scg2b, Secretogranin-2b in Danio rerio

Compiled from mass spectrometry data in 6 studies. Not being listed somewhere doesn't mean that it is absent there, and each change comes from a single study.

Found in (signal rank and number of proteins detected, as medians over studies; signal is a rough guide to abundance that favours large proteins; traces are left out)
• brain | no. 35 of 800 (1 study)
• telencephalon | no. 140 of 420 (2 studies, 62 to 220)
• tectum and habenula | no. 490 of 720 (1 study)
• larva | no. 1600 of 6000 (1 study)
• retina | no. 840 of 1300 (1 study)
• larval trunk | no. 3700 of 5700 (1 study)